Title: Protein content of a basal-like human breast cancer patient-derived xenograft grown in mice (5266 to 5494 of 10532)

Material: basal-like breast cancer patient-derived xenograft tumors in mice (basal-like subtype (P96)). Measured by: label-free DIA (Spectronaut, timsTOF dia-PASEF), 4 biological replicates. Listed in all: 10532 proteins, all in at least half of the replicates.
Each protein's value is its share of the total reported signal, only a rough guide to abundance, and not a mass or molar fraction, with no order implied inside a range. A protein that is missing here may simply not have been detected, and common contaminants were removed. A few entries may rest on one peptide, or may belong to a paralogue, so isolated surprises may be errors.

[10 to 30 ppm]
gene,organism
Acadvl,Mus musculus
Acly,Mus musculus
Acsl3,Mus musculus
Acyp1,Mus musculus
ACYP1,Homo sapiens
Add1,Mus musculus
Aifm1,Mus musculus
ALKBH4,Homo sapiens
ANKRD28,Homo sapiens
ANKRD52,Homo sapiens
Apex1,Mus musculus
Arhgef7,Mus musculus
ARVCF,Homo sapiens
ATP13A2,Homo sapiens
ATP2C1,Homo sapiens
AUH,Homo sapiens
BCAR1,Homo sapiens
BICD2,Homo sapiens
BLOC1S2,Homo sapiens
BLOC1S4,Homo sapiens
BORCS5,Homo sapiens
C19orf25,Homo sapiens
C4bpa,Mus musculus
C4orf33,Homo sapiens
C6orf132,Homo sapiens
C8orf33,Homo sapiens
CACUL1,Homo sapiens
CASC3,Homo sapiens
CASP3,Homo sapiens
CASP8,Homo sapiens
Cbr3,Mus musculus
CCDC117,Homo sapiens
CCNL2,Homo sapiens
CD99,Homo sapiens
Ces2c,Mus musculus
CHEK1,Homo sapiens
Chil3,Mus musculus
Chka,Mus musculus
CHURC1,Homo sapiens
CLIP2,Homo sapiens
CLSTN1,Homo sapiens
Creg1,Mus musculus
CRIPT,Homo sapiens
CTDP1,Homo sapiens
DAPK2,Homo sapiens
DDX59,Homo sapiens
DGKH,Homo sapiens
DHRS11,Homo sapiens
Dhx9,Mus musculus
DMXL1,Homo sapiens
DNAJB12,Homo sapiens
DNAJC21,Homo sapiens
DNTTIP1,Homo sapiens
EFCAB14,Homo sapiens
Egfr,Mus musculus
Ehd1,Mus musculus
Eif3g,Mus musculus
ELN,Homo sapiens
EPB41L2,Homo sapiens
ERI1,Homo sapiens
Erlin2,Mus musculus
Esyt2,Mus musculus
FBXO2,Homo sapiens
Fmod,Mus musculus
Fn3krp,Mus musculus
Foxf2,Mus musculus
FOXI1,Homo sapiens
FOXJ3,Homo sapiens
FOXRED1,Homo sapiens
FTSJ1,Homo sapiens
Fxr1,Mus musculus
GALC,Homo sapiens
GCC2,Homo sapiens
Glul,Mus musculus
GNPAT,Homo sapiens
GNPTG,Homo sapiens
Gss,Mus musculus
Hal,Mus musculus
Hdac6,Mus musculus
HECA,Homo sapiens
HIF1AN,Homo sapiens
HLA-B,Homo sapiens
Hmgb2,Mus musculus
Homer3,Mus musculus
Itgam,Mus musculus
ITGB5,Homo sapiens
ITPR1,Homo sapiens
KANK1,Homo sapiens
KDM1B,Homo sapiens
KDM3A,Homo sapiens
KIF21A,Homo sapiens
KRI1,Homo sapiens
LDLRAP1,Homo sapiens
LOXL2,Homo sapiens
MAP4K2,Homo sapiens
MAPKAP1,Homo sapiens
MATN2,Homo sapiens
Mbp,Mus musculus
MFSD6,Homo sapiens
MINDY3,Homo sapiens
MLLT1,Homo sapiens
Mndal,Mus musculus
MOCOS,Homo sapiens
MOSPD2,Homo sapiens
MPHOSPH10,Homo sapiens
Mrpl13,Mus musculus
MRPL2,Homo sapiens
MRPL30,Homo sapiens
MRPL51,Homo sapiens
MSMO1,Homo sapiens
MT-ATP8,Homo sapiens
MT-ND4,Homo sapiens
MTMR1,Homo sapiens
MTMR9,Homo sapiens
MTO1,Homo sapiens
Mylk,Mus musculus
NCCRP1,Homo sapiens
Ndufa7,Mus musculus
NHEJ1,Homo sapiens
Niban1,Mus musculus
Nme2,Mus musculus
Nop56,Mus musculus
Npm3,Mus musculus
NR3C1,Homo sapiens
Nsfl1c,Mus musculus
NSMCE3,Homo sapiens
NSMCE4A,Homo sapiens
Nup62,Mus musculus
Otulin,Mus musculus
Oxct1,Mus musculus
PAAF1,Homo sapiens
Pak2,Mus musculus
Pakap,Mus musculus
PARG,Homo sapiens
PCF11,Homo sapiens
Pde6d,Mus musculus
Pdhb,Mus musculus
Pdlim4,Mus musculus
PDLIM4,Homo sapiens
PDXP,Homo sapiens
Pf4,Mus musculus
PHF8,Homo sapiens
PIEZO1,Homo sapiens
PLCB4,Homo sapiens
Plcg2,Mus musculus
Plrg1,Mus musculus
POLA1,Homo sapiens
Pon3,Mus musculus
POSTN,Homo sapiens
PPIL2,Homo sapiens
PREPL,Homo sapiens
PRKAR1A,Homo sapiens
PRRC2B,Homo sapiens
PTDSS2,Homo sapiens
PTGFRN,Homo sapiens
Ptma,Mus musculus
Pum1,Mus musculus
Q91V76,Mus musculus
RAD9A,Homo sapiens
RARS2,Homo sapiens
RBKS,Homo sapiens
RBM45,Homo sapiens
Rbpj,Mus musculus
Rgn,Mus musculus
RPP25L,Homo sapiens
RUFY2,Homo sapiens
RUNX1,Homo sapiens
SCAI,Homo sapiens
SELENOM,Homo sapiens
Serpinb1c,Mus musculus
Sh3kbp1,Mus musculus
Siglec1,Mus musculus
SLC12A7,Homo sapiens
SLC25A40,Homo sapiens
SLC25A44,Homo sapiens
SLC4A7,Homo sapiens
Slmap,Mus musculus
SMTN,Homo sapiens
SNUPN,Homo sapiens
SPECC1L,Homo sapiens
SPTLC3,Homo sapiens
SRSF4,Homo sapiens
SRXN1,Homo sapiens
Stab1,Mus musculus
SYNE3,Homo sapiens
Synpo2,Mus musculus
SYTL4,Homo sapiens
TAP2,Homo sapiens
TASOR,Homo sapiens
TATDN3,Homo sapiens
TBC1D5,Homo sapiens
TERF2IP,Homo sapiens
TEX2,Homo sapiens
TFDP1,Homo sapiens
TIMMDC1,Homo sapiens
TJAP1,Homo sapiens
TJP3,Homo sapiens
TLK2,Homo sapiens
TMEM245,Homo sapiens
TMEM68,Homo sapiens
Tmem87a,Mus musculus
TMX3,Homo sapiens
TOR1B,Homo sapiens
TOR2A,Homo sapiens
Tpmt,Mus musculus
Tpp1,Mus musculus
TSEN15,Homo sapiens
TTI1,Homo sapiens
TTI2,Homo sapiens
TYW1,Homo sapiens
Ubap2l,Mus musculus
UBTD2,Homo sapiens
UNC50,Homo sapiens
URB1,Homo sapiens
USF2,Homo sapiens
Uso1,Mus musculus
USP11,Homo sapiens
UTRN,Homo sapiens
VASN,Homo sapiens
VPS41,Homo sapiens
VPS8,Homo sapiens
WDFY1,Homo sapiens
WDR13,Homo sapiens
WDR24,Homo sapiens
YIPF4,Homo sapiens
YTHDC2,Homo sapiens
ZC3H7B,Homo sapiens
ZFYVE16,Homo sapiens
ZMYM2,Homo sapiens